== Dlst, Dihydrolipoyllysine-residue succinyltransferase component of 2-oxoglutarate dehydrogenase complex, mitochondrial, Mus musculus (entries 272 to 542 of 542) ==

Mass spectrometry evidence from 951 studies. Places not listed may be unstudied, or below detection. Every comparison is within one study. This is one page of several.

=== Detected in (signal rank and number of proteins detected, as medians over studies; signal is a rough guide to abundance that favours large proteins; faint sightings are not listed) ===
- cortical thymic epithelial cells | no. 700 of 2900 (1 study)
- naive CD4+ T cells | no. 760 of 3500 (4 studies, 470 to 800)
- preMegE bone marrow progenitors | no. 840 of 4200 (1 study)
- neural stem cells | no. 770 of 3600 (4 studies, 310 to 1200)
- back skin | no. 780 of 3600 (1 study)
- MPC3 cells | no. 660 of 2500 (1 study)
- alveolar type 2 cells | no. 800 of 3700 (1 study)
- small cell lung cancer cells | no. 1000 of 5700 (1 study)
- kidney medullary cells | no. 860 of 4200 (1 study)
- embryonic heart ventricle | no. 300 of 500 (1 study)
- colon (Mus musculus with Citrobacter rodentium) | no. 930 of 4700 (1 study)
- NSC-34 cells | no. 1100 of 6300 (1 study)
- RAW264.7 cells (Mus musculus with Streptococcus suis) | no. 720 of 2800 (1 study)
- bone marrow monocytes | no. 870 of 4100 (1 study)
- tendon | no. 740 of 3000 (2 studies, 490 to 990)
- muscle satellite cells | no. 710 of 2700 (1 study)
- peritoneal mast cells | no. 940 of 4700 (1 study)
- pre-B cells | no. 760 of 3000 (2 studies, 740 to 780)
- tail tendon | no. 680 of 2300 (1 study)
- B16-F10 cells | no. 1200 of 7400 (1 study)
- bone marrow pro/pre-B cells | no. 920 of 4200 (1 study)
- spleen T cells | no. 820 of 3300 (1 study)
- Ba/F3 cells | no. 1000 of 4900 (3 studies, 940 to 1200)
- lung neutrophils | no. 920 of 4000 (2 studies, 580 to 1300)
- neocortex | no. 1000 of 5100 (1 study)
- CLU177 cells | no. 940 of 4100 (1 study)
- lineage-negative bone marrow cells | no. 930 of 4000 (1 study)
- colon tuft cells | no. 430 of 830 (1 study)
- round spermatids | no. 1200 of 6100 (2 studies, 950 to 1400)
- gastruloids | no. 1100 of 5000 (1 study)
- T-cell blasts | no. 960 of 4100 (1 study)
- E0771 cells | no. 1200 of 6000 (1 study)
- saliva | no. 800 of 2700 (1 study)
- abscess interface (Mus musculus with Staphylococcus aureus) | no. 720 of 2200 (1 study)
- cancer-associated fibroblasts | no. 1100 of 5500 (1 study)
- bone marrow neutrophils | no. 980 of 4000 (3 studies, 550 to 1400)
- cytotoxic T cells | no. 1300 of 6600 (5 studies, 1000 to 1900)
- podocytes | no. 1200 of 5500 (2 studies, 320 to 2000)
- spinal cord stem cell cultures | no. 1100 of 4900 (1 study)
- kidney abscess (Mus musculus with Staphylococcus aureus) | no. 710 of 2100 (1 study)
- cerebrospinal fluid | no. 700 of 2000 (2 studies, 500 to 910)
- dorsal root ganglion macrophages | no. 680 of 1900 (1 study)
- AML12 cells | no. 1000 of 4100 (3 studies, 900 to 1100)
- granulosa cells | no. 900 of 3200 (1 study)
- monocytic MDSCs | no. 690 of 1900 (1 study)
- prostate | no. 880 of 3100 (2 studies, 780 to 990)
- forepaw | no. 950 of 3500 (1 study)
- head | no. 1200 of 5800 (1 study)
- AML cells | no. 1200 of 5600 (1 study)
- liver endothelial cells | no. 1100 of 4100 (1 study)
- LSK hematopoietic stem and progenitor cells | no. 640 of 1500 (1 study)
- leukemia stem cells | no. 1300 of 6100 (2 studies, 370 to 2200)
- embryonic stem cells | no. 1200 of 4900 (26 studies, middle half 900 to 1300)
- Pfa1 embryonic fibroblasts | no. 730 of 1900 (1 study)
- lacrimal gland | no. 650 of 1500 (1 study)
- cornea | no. 580 of 1100 (1 study)
- EpH4 cells | no. 740 of 1800 (1 study)
- cone photoreceptors | no. 590 of 1100 (1 study)
- ML-1 cells | no. 1500 of 7000 (1 study)
- activated T cells | no. 850 of 2300 (1 study)
- cochlea | no. 650 of 1300 (1 study)
- lung tumor-derived cells | no. 780 of 1800 (1 study)
- bone marrow-derived macrophages (Mus musculus with Mycobacterium avium) | no. 850 of 2100 (1 study)
- back skin dermis | no. 800 of 1900 (1 study)
- ear dermis | no. 840 of 2000 (1 study)
- retinal progenitor cells | no. 1300 of 4700 (1 study)
- fetal liver HSPCs | no. 1200 of 3800 (1 study)
- cortical projection neurons | no. 740 of 1400 (1 study)
- splenic CD4+ T cells | no. 850 of 1700 (1 study)
- TtT/GF cells | no. 930 of 2000 (1 study)
- induced regulatory T cells | no. 1300 of 3800 (1 study)
- lens | no. 1200 of 3100 (2 studies, 710 to 1700)
- spermatocytes | no. 1800 of 7000 (1 study)
- RIL-175 cells | no. 970 of 1900 (1 study)
- lens fiber cells | no. 1100 of 2300 (1 study)
- blood plasma | no. 750 of 1100 (1 study)
- embryo head | no. 2000 of 7400 (1 study)
- mammary xenograft tumor (Homo sapiens with Mus musculus) | no. 2100 of 8100 (1 study)
- hippocampal graft (Homo sapiens with Mus musculus) | no. 2100 of 7600 (1 study)
- dentate gyrus | no. 1600 of 3800 (2 studies, 160 to 3100)
- synovial fluid cells | no. 1600 of 3100 (1 study)
- Th2 cells | no. 2500 of 7200 (2 studies, 2200 to 2700)
- peripheral nerve | no. 2000 of 2900 (1 study)
- mini-oocytes | no. 3200 of 6000 (1 study)
- bone marrow inflammatory monocytes | no. 4000 of 6700 (1 study)

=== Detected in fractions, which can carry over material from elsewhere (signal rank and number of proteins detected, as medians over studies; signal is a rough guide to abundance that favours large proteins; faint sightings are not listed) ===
- kidney, nuclear extract | no. 46 of 7200 (1 study)
- small intestinal epithelial cells, membranes | no. 44 of 6400 (1 study)
- brown adipocytes, mitochondria | no. 44 of 3200 (1 study)
- mesothelial cells, membranes | no. 71 of 6000 (1 study)
- retina, membranes | no. 61 of 4200 (1 study)
- brown adipose tissue, mitochondria | no. 48 of 1100 (7 studies, 39 to 71)
- liver, nuclear extract | no. 130 of 6500 (1 study)
- hippocampus, autophagic vesicles | no. 69 of 1800 (1 study)
- heart left ventricle, soluble fraction | no. 100 of 3800 (1 study)
- skeletal muscle, soluble fraction | no. 96 of 3100 (1 study)
- hepatic stellate cells, membranes | no. 110 of 3900 (1 study)
- prefrontal cortex, synaptic membranes | no. 99 of 3100 (1 study)
- striatum, synaptosomes | no. 130 of 4300 (2 studies, 74 to 180)
- kidney, mitochondria | no. 72 of 1100 (2 studies, 57 to 87)
- cerebellum, synaptic membranes | no. 120 of 3000 (1 study)
- skeletal muscle, cytosol | no. 98 of 1500 (1 study)
- brain, mitochondria | no. 120 of 2400 (3 studies, 100 to 200)
- cerebral cortex, synaptosomes | no. 210 of 6400 (2 studies, 190 to 220)
- heart, membranes | no. 160 of 3800 (2 studies, 89 to 230)
- hippocampus, P2 membrane fraction | no. 140 of 2900 (1 study)
- striatum synaptosomes, synaptosomes | no. 140 of 2500 (1 study)
- skeletal muscle, mitochondria | no. 50 of 340 (3 studies, 48 to 57)
- lung, nuclear extract | no. 240 of 7400 (1 study)
- bone marrow, membranes | no. 260 of 8500 (1 study)
- hippocampus, synaptic membranes | no. 150 of 2900 (1 study)
- macrophages, ribosomes | no. 110 of 1400 (1 study)
- hippocampus, synaptosomes | no. 180 of 3900 (6 studies, 110 to 240)
- gastrocnemius muscle, soluble fraction | no. 200 of 4300 (1 study)
- liver, membranes | no. 180 of 3500 (1 study)
- kidney, extracted fraction | no. 150 of 2300 (1 study)
- heart, mitochondria | no. 96 of 890 (15 studies, middle half 70 to 110)
- gonadal white adipocytes, culture medium | no. 300 of 6900 (1 study)
- skeletal muscle, integral membranes | no. 120 of 1100 (1 study)
- striatum, synaptic mitochondria | no. 120 of 1000 (1 study)
- spinal cord, insoluble fraction | no. 240 of 3800 (1 study)
- cerebral cortex, synaptoneurosomes | no. 280 of 5500 (2 studies, 140 to 420)
- kidney tubular epithelial cells, mitochondria | no. 140 of 1400 (1 study)
- brain microvessels, microvascular fragments | no. 370 of 9100 (1 study)
- brain and spinal cord, myelin | no. 270 of 4400 (1 study)
- synaptosomes | no. 200 of 2300 (2 studies, 160 to 240)
- brain, synaptosomes | no. 180 of 1800 (1 study)
- liver, mitochondria | no. 180 of 1600 (9 studies, middle half 140 to 200)
- retina photoreceptor segments, photoreceptor segments | no. 240 of 3000 (1 study)
- cerebellar neurons, axons | no. 150 of 1100 (1 study)
- prostate dorsolateral lobe, extracellular matrix | no. 150 of 1200 (1 study)
- C2C12 cells, cytoplasm | no. 380 of 6900 (1 study)
- brain, membranes | no. 280 of 3700 (4 studies, 120 to 310)
- triceps brachii muscle, soluble fraction | no. 130 of 720 (1 study)
- small intestinal epithelial cells, cytosol | no. 360 of 4900 (1 study)
- embryonic fibroblasts, membranes | no. 320 of 3700 (1 study)
- striatum, synaptic membranes | no. 280 of 2700 (2 studies, 200 to 360)
- liver, cytoplasm | no. 440 of 6600 (1 study)
- splenic dendritic cells, intracellular compartment | no. 220 of 1500 (1 study)
- brain, synaptic vesicles | no. 330 of 3100 (1 study)
- neocortex, 80S ribosomes | no. 280 of 2200 (1 study)
- skeletal muscle, insoluble fraction | no. 250 of 1800 (1 study)
- 4T1 cells, big extracellular vesicles | no. 160 of 620 (1 study)
- urinary bladder, integral membranes | no. 290 of 1800 (1 study)
- hippocampus, FACS-sorted mossy fiber synaptosomes | no. 330 of 2400 (1 study)
- inferior colliculus, synaptosome-enriched P2 fraction | no. 480 of 4700 (1 study)
- primary hepatocytes, insoluble fraction | no. 330 of 2200 (1 study)
- cerebral cortex, synaptic membranes | no. 240 of 1100 (1 study)
- cerebral cortex, synaptic fraction | no. 310 of 1700 (1 study)
- liver, extracellular vesicles | no. 280 of 1400 (1 study)
- striatum, crude synaptosomes | no. 220 of 830 (1 study)
- lung, soluble fraction | no. 330 of 1900 (1 study)
- cortical neuron soma, soma | no. 590 of 5800 (1 study)
- cortical neurons, axons | no. 270 of 1100 (1 study)
- primary hepatocytes, culture medium | no. 430 of 2900 (1 study)
- intestinal organoids, mitochondria | no. 440 of 2700 (1 study)
- C2C12 cells, nucleus | no. 660 of 5800 (1 study)
- brain, synaptoneurosomes | no. 570 of 4300 (1 study)
- cerebral cortex, cytosol | no. 820 of 8200 (1 study)
- Engelbreth-Holm-Swarm sarcoma, extracellular matrix | no. 370 of 1600 (1 study)
- induced regulatory T cells, cell surface | no. 440 of 2400 (1 study)
- forebrain, integral membranes | no. 430 of 1900 (1 study)
- frontal cortex, synaptosomes | no. 540 of 3000 (1 study)
- bone marrow-derived dendritic cells, phagosomes | no. 480 of 2300 (1 study)
- lung, insoluble fraction | no. 450 of 2000 (1 study)
- embryonic fibroblasts, chromatin gradient fraction 2 | no. 460 of 1900 (1 study)
- cortical neurons, membranes | no. 480 of 1900 (1 study)
- lung, integral membranes | no. 510 of 2200 (1 study)
- embryonic stem cells, nucleus | no. 900 of 6700 (1 study)
- hippocampus, cytosol | no. 990 of 7800 (1 study)
- tail tendon, soluble fraction | no. 570 of 2600 (1 study)
- neocortex, polysomes | no. 520 of 2000 (1 study)
- GT1-7 cells, light organelle pellet | no. 720 of 3500 (1 study)
- brain, nucleus | no. 690 of 3100 (1 study)
- cortical neuron neurites, neurites | no. 850 of 4500 (1 study)
- heart, decellularized extracellular matrix | no. 700 of 2600 (1 study)
- lung, extracellular vesicles | no. 870 of 3600 (1 study)
- GT1-7 cells, mitochondria | no. 860 of 3400 (1 study)
- iKras PDAC cells, OOPS organic phase | no. 760 of 2600 (1 study)
- stem cells, chromatin | no. 1000 of 4600 (1 study)
- bone marrow, cytoplasm | no. 2100 of 8000 (1 study)

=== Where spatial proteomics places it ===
- mitochondrion | cortical neurons, liver, E14TG2a cells, RAW264.7 cells

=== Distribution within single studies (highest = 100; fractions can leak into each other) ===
- brown adipose tissue mitochondria 100, heart mitochondria 70, kidney mitochondria 37, liver mitochondria 24
- right ventricle 100, left ventricle 98, left atrium 55, right atrium 47
- heart 100, kidney 68, cerebellum 64, telencephalon 58, down to spleen 46
- intestinal smooth muscle 100, intestinal villus 77, intestinal crypt (Paneth cell-enriched) 49
- kidney 100, lung 40, spleen 5, thymus 4
- skeletal muscle 100, muscle-tendon junction 100, tendon 43
- kidney 100, liver 63, brain 47
- heart 100, skeletal muscle 48, kidney 29, brain 20, down to lung 5
- dorsal spinal cord 100, dorsal root ganglion 50, sciatic nerve 45, paw skin 29
- fractions of 4T1 cells: motile vesicles 100, blebbisomes 51, 2800 g pellet 28, large extracellular vesicles 6, down to small extracellular vesicles 1

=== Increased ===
- secreted proteins in concentrated culture supernatant of mouse 9091 pancreatic cancer cells | trametinib plus nintedanib (7 days) vs untreated | 1.6× (n=3)
- brain of C57BL/6J mice | 4 weeks vs 1 week of age | 2.6× (n=9)
- brown adipose tissue of mice | 12 weeks high-fat diet vs chow diet, in wild type | 1.9× (n=4)
- mouse embryonic fibroblasts and early iPSC colonies during reprogramming with Yamanaka factors | CYLD-deficient vs wild-type, day 3 of reprogramming | 1.8× (n=3)
- mouse HL-1 cardiomyocyte cells | hypoxia (10% O2) 48 h vs normoxia | 1.7× (n=3)
- neutrophils differentiated from mouse Hoxb8 cells for 4 days vs mouse Hoxb8 cell-derived progenitors, before differentiation | day 4 neutrophils vs day 0 progenitors, control cells | 1.7× (n=3)
- mini-gut organoids grown from mouse Lgr5+ intestinal stem cells in Matrigel | differentiated enterocyte-like state (Wnt inhibition with IWP-2) vs crypt-like state (Wnt stimulation with CHIR99021) | 1.6× (n=3)
- mini-gut organoids grown in Matrigel from mouse Lgr5+ intestinal stem cells | differentiated (Wnt inhibition, IWP-2) vs crypt-like (Wnt stimulation, CHIR99021) | 1.6× (n=3)
- kidney of C57BL/6J mice | 4 weeks vs 1 week of age | 2.9× (n=10)
- liver tissue of adult male C57BL/6N mice on a high-fat diet | IMT vs vehicle, both on a high-fat diet | 1.6× (n=3)
- liver of mice | liver-specific Lonp1 knockout vs wild type | 1.6× (n=3)
- oocytes isolated from mouse ovaries | postnatal day 15 vs day 10 | 1.5× (n=6)
- primary hepatocytes isolated from liver of adult male C57BL/6NTac mice and 2D-cultured vs liver of adult male C57BL/6NTac mice | 24 h 2D culture of primary hepatocytes vs whole liver | 6.1× (n=8)
- YFP-high sorted Purkinje neurons of mice | Mfn2 knockout vs control, at 8 weeks | 1.7× (n=3)
- subcutaneous white adipose tissue of male C57BL/6J mice | cold (5 °C) vs thermoneutral (30 °C), 3 weeks | 5.3× (n=5)
- white adipose tissue of mice | 5% protein vs 20% protein diet, both high-carbohydrate, wild type | 2.6× (n=4)

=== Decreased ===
- 3T3-L1 adipocytes differentiated in culture | Lactobacillus reuteri lysate vs untreated, day 8 of differentiation | 1.8× (n=4)
- primary B cells from mouse lymph nodes, activated in culture | LPS + IL-4 stimulation vs naive | 1.5× (n=3)
- B cells purified from lymph nodes of adult C57BL/6 mice | anti-IgM + IL-4 (40 h) vs naive | 1.6× (n=3)
- CD8+ T cells from wild-type mice | CD3/CD28 stimulation for 48 h vs not stimulated, Foxk1 knockout | 1.5× (n=4)
- cerebrospinal fluid of 3-month-old C57BL/6J mice | pexidartinib (PLX3397) microglia depletion vs untreated control | 1.6× (n=9)
- EpCAM+ colonic epithelial cells sorted from distal colon of C57BL/6 mice | wild-type C. rodentium-attached cells (6 dpi) vs uninfected | 1.7× (n=3)
- EpCAM+ colonic epithelial cells sorted from distal colon of C57BL/6 mice | CRM12 C. rodentium-attached cells (6 dpi) vs uninfected | 1.5× (n=3)
- in vitro activated cytotoxic T lymphocytes from mouse, maintained in IL-2 | Usp30 knockout vs wild type, IL-2 maintained | 3.7× (n=4)
- in vitro activated cytotoxic T lymphocytes from mouse, maintained in IL-2 | Usp30 knockout vs wild type, both restimulated with anti-CD3 for 4.5 h | 3.4× (n=4)
- in vitro activated cytotoxic T lymphocytes from mouse, maintained in IL-2 | Usp30 knockout vs wild type, both restimulated with anti-CD3 for 4.5 h plus cycloheximide | 3.9× (n=4)
- ribosome-associated proteins enriched by RAPIDASH from mouse E14 embryonic stem cells vs ribosome-containing sucrose cushion pellet from mouse E14 embryonic stem cells | RAPIDASH eluate vs sucrose cushion pellet | 2.1× (n=3)
- heart tissue of mice | heterozygous Chchd10 mutant knock-in vs wild type | 2.4× (n=4)
- immortalized bone-marrow-derived macrophages from mice | Pam3CSK4 priming then transfected lipid IVa vs untreated | 2.2× (n=3)
- intestinal epithelial cells isolated from the colon of mice | wild-type Citrobacter rodentium infection vs uninfected | 1.3× (n=2)
- kidney of adult mice | unilateral ureteral obstruction vs sham operation | 4.2× (n=5)
- whole lenses of postnatal day 30 C57BL/6J mice vs whole lenses of postnatal day 1 C57BL/6J mice | postnatal day 30 vs postnatal day 1, wild type | 1.3× (n=3)
- liver of C57BL/6N-background mice | Apc/Smad4 intestinal cancer cachexia vs wild-type littermates, males | 1.3× (n=2)
- liver of BALB/c nude mice | SEKI melanoma xenograft cachexia vs tumour-free controls, females | 1.4× (n=2)
- liver of LAP-tTA/tetO-MYC mice | MYC-driven hepatocellular carcinoma (MYC on) vs normal liver (MYC off) | 1.7× (n=9)
- SILAC heavy-labelled mouse MIN6 insulinoma cells | obese-mouse adipocyte EVs (ultracentrifugation) vs vehicle | 1.5× (n=4)
- oocyte-like cells (mini-oocytes) induced in culture from mouse embryonic stem cells vs fully grown oocytes collected from ovaries of mice | 4F mini-oocytes (day 21) vs in vivo fully grown oocytes | 11× (n=3)
- oocyte-like cells (mini-oocytes) induced in culture from mouse embryonic stem cells vs fully grown oocytes collected from ovaries of mice | 8F mini-oocytes (day 21) vs in vivo fully grown oocytes | 5.8× (n=3)
- microvesicles isolated from culture medium of mouse RAW 264.7 macrophages | Mycobacterium abscessus infection vs uninfected | quantified only in Uninfected (n=3)
- right ventricle of mice | Pkp2 conditional knockout vs control | 1.5× (n=5)

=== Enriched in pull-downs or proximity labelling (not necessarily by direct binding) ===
- APEX2 proximity-labelling streptavidin pull-downs from mouse C2C12 myoblasts | Twinkle-APEX2 vs empty vector | quantified only in Twinkle-APEX2 (n=3)
- APEX2 proximity-labelling streptavidin pull-downs from mouse C2C12 myoblasts | Twinkle-K320E-APEX2 vs empty vector | quantified only in K320E-APEX2 (n=3)
- streptavidin pull-downs of TurboID-biotinylated proteins from hippocampus-cortex of adult C57BL/6J mice expressing TurboID in neurons after 5 days of biotin in drinking water | BIN1 isoform 1-TurboID vs cytosolic TurboID proximity labeling | 2.2× (n=9)
- streptavidin pull-downs from biotin-labelled mouse IMCD3 cells | cilia-targeted BioID2 vs BioID2 alone, both wild type | 2.6× (n=6, technical repeats)
- streptavidin pull-downs from mouse IMCD3 cells expressing BioID2 fusion constructs | cilia-targeted BioID2 vs BioID2 alone, in Dlg1 knockout cells | 2.3× (n=6, technical repeats)
- acyl-biotin exchange pull-downs from immortalized mouse bone marrow-derived macrophages | hydroxylamine-treated vs no-hydroxylamine control, untreated cells | 9.5× (n=3)
- acyl-biotin exchange pull-downs from immortalized mouse bone marrow-derived macrophages | hydroxylamine-treated vs no-hydroxylamine control, LPS-stimulated cells | 10× (n=3)
- streptavidin pull-downs from mouse N2a cells stably expressing myc-APEX2-CCNF | APEX2-CCNF biotinylation with biotin-phenol vs without biotin-phenol | 3.1× (n=3)
- streptavidin pull-downs of TurboID-biotinylated proteins from mouse N2a neuroblastoma cells stably expressing TurboID, labelled with 50 µM biotin for 30 min | BIN1 isoform 1-TurboID vs cytosolic TurboID proximity labeling | 3.8× (n=3)
- antibody-guided proximity-labeling pull-downs from mouse RAW264.7 macrophage cells | SSBP1 antibody vs PABPC1 antibody | 6.5× (n=3)
- Cplx4 peptide affinity purifications from detergent extracts of adult mouse retina | wild-type Cplx4 peptide pull-down vs SNARE-binding-deficient mutant Cplx4 peptide pull-down | 4.1× (n=6, technical repeats)
- anti-inceptor immunoprecipitates from testis of adult wild-type mice vs anti-IgG isotype control immunoprecipitates from testis of adult wild-type mice | inceptor antibody IP vs isotype control IP | 2.9× (n=6)

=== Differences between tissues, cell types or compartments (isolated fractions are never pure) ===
- Mus musculus 4T1 cells | big EVs vs small EVs | quantified only in big EVs (n=3)
- extracellular vesicles from mouse 4T1 breast cancer cells | MoVes vs small EVs | 320× higher (n=3)
- extracellular vesicles from mouse 4T1 breast cancer cells | MoVes vs large EVs | 14× higher (n=3)
- Mus musculus | isolated brain endothelial cells vs full brain tissue | 1.7× lower (n=4)
- Mus musculus | dorsal spinal cord vs dorsal root ganglia | 1.9× higher (n=6)
- FACS-sorted cells from mouse embryonic stem cell-derived gastruloids | BFP-positive vs reporter-negative cells | 1.6× lower (n=3)
- Mus musculus | heart vs skeletal muscle | 2× higher (n=4)
- laser-capture microdissected regions of mouse small intestine | crypt region (Paneth cell-enriched) vs smooth muscle | 2× lower (n=3)
- Mus musculus | kidney vs brain | 2.1× higher (n=2)
- Mus musculus nuclear extract | kidney vs liver, ZT4 | 1.8× higher (n=3)
- Mus musculus nuclear extract | kidney vs liver, ZT7 | 2.2× higher (n=3)
- Mus musculus | abscess vs cortex, 4 days post infection | 3.4× lower (n=3)
- heart tissue of mice | left atrium vs left ventricle | 1.8× lower (n=3)
- Mus musculus | Lgr5-high cells vs Lgr5-low cells | 1.8× lower (n=12)
- Mus musculus mitochondria | liver vs heart | 2.7× lower (n=5)
- Mus musculus | liver vs kidney | 1.4× lower (n=4)
- Mus musculus | liver vs brain | 1.3× higher (n=2)
- Mus musculus | lung vs kidney | 2.8× lower (n=3)
- Mus musculus nuclear extract | lung vs liver, ZT7 | 1.6× lower (n=3)
- Mus musculus nuclear extract | lung vs liver, ZT10 | 2.5× lower (n=3)
- Mus musculus | mesangial cells vs endothelial cells | 1.6× higher (n=5)
- Mus musculus | outer nuclear layer vs photoreceptor segments, in control mice | 8.5× lower (n=6)
- heart tissue of mice | right atrium vs right ventricle | 2.2× lower (n=3)
- Mus musculus | epithelial cell-enriched fraction vs whole jejunum tissue | 1.8× higher (n=9)
- Mus musculus T-cell blasts | TIS vs parental cell lysate | 4.7× lower (n=3)
- soleus muscle of mice, dissected into parts | tendon vs central muscle | 2.3× lower (n=4)
- soleus muscle of mice, dissected into parts | tendon vs muscle-tendon junction | 2.4× lower (n=4)